**Mus musculus Gask1b Golgi-associated kinase 1B**

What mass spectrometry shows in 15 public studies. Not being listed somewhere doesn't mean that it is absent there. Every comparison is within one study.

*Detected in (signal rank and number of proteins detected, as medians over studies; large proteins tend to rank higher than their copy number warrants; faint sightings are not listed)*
cardiac outflow tract: no. 1800 of 6200 (1 study)
thoracic aorta: no. 3900 of 7900 (1 study)
embryonic fibroblasts: no. 3600 of 6800 (5 studies, 3100 to 4900)
visceral adipose tissue: no. 4300 of 8700 (1 study)
podocytes: no. 4100 of 7400 (1 study)
subcutaneous adipose tissue: no. 4500 of 8700 (1 study)

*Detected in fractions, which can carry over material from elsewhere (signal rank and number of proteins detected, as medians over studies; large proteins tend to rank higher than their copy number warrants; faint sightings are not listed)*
brain endothelial cells, culture medium: no. 220 of 2000 (1 study)

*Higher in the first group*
whole aorta of Srf-floxed mice treated with tamoxifen; smooth muscle Srf knockout vs Cre-negative control: 1.9-fold (n=6)
immortalized adult-derived mouse microglial (IMG) cells; interleukin-4 (24 h) vs untreated, in Kdm5b knockout cells: 2.2-fold (n=3)

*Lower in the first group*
secreted proteins in concentrated culture supernatant of mouse 9091 pancreatic cancer cells; trametinib plus nintedanib (3 days) vs untreated: 4.6-fold (n=3)
secreted proteins in concentrated culture supernatant of mouse 9091 pancreatic cancer cells; trametinib plus nintedanib (7 days) vs untreated: 5.2-fold (n=3)
mouse embryonic fibroblasts and early iPSC colonies during reprogramming with Yamanaka factors; day 3 vs day 0 of reprogramming, CYLD-deficient: 3.6-fold (n=3)
medium conditioned for 24 h by gonadal white adipose tissue adipocytes from high-fat-diet-fed mice; medium from Atg7 knockout adipocytes vs medium from wild type adipocytes, both on high-fat diet: 2.2-fold (n=4)
cultured primary mouse mast cells; IL-4 vs untreated: 1.7-fold (n=4)
cultured primary mouse mast cells; IgE and IL-4 vs untreated: 1.7-fold (n=4)
cultured primary mouse mast cells; IL-4 and IL-33 vs untreated: 2.7-fold (n=4)
cultured primary mouse mast cells; IgE, IL-4 and IL-33 vs untreated: 1.9-fold (n=4)